Plasmodium falciparum Protein transport protein Sec61 subunit beta (PF3D7_0821800)

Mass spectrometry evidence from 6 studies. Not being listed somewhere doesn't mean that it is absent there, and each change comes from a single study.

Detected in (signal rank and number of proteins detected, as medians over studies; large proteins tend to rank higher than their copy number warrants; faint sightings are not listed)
- cultured cells (Plasmodium falciparum with Homo sapiens) — rank 130 of 2500 (1 study)
- gametocytes — rank 200 of 4300 (1 study)
- stage V gametocytes — rank 320 of 2300 (1 study)
- cultured cells — rank 750 of 3800 (2 studies, 740 to 770)
- asexual blood stage (Plasmodium falciparum with Homo sapiens) — rank 1100 of 5900 (1 study)

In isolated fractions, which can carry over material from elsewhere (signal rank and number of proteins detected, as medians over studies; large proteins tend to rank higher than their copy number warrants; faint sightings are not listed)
- gametocytes, 45-60% sucrose fraction — rank 130 of 1700 (1 study)
- gametocytes, 35-45% sucrose fraction — rank 140 of 1700 (1 study)
- gametocytes, 25-35% sucrose fraction — rank 190 of 1600 (1 study)

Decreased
- Plasmodium falciparum parasites in cultured human red blood cells, whole cell lysate | GID1 knockout vs wild type | 1.6-fold (n=5)
- Plasmodium falciparum parasites in cultured human red blood cells, whole cell lysate | GID2 knockout vs wild type | 1.6-fold (n=5)